Title: Pseudomonas aeruginosa thiE, Thiamine-phosphate synthase

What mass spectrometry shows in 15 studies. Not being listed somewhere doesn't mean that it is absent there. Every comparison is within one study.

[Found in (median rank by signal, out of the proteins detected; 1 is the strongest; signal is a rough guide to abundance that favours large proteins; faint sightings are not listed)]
  cultured cells: no. 1200 of 2800 (13 studies, middle half 1100 to 1900)
  cultured cells (Pseudomonas aeruginosa with Pseudomonas phage phiKZ): no. 2100 of 3300 (1 study)
  intracellular in epithelial cells (Pseudomonas aeruginosa with Homo sapiens): no. 2900 of 4200 (1 study)

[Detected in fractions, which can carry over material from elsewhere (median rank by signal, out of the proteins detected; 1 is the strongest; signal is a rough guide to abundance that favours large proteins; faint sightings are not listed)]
  cultured cells, extracellular vesicles: no. 500 of 1800 (1 study)

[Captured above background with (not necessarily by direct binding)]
  heme probe IW39 vs DMSO, cells grown in LB medium [probe-labelled, biotin-enriched proteins from Pseudomonas aeruginosa PAO1 cells]: 3.9x (n=4)
  heme probe IW39 vs DMSO, cells grown in minimal medium [probe-labelled, biotin-enriched proteins from Pseudomonas aeruginosa PAO1 cells]: 6.1x (n=4)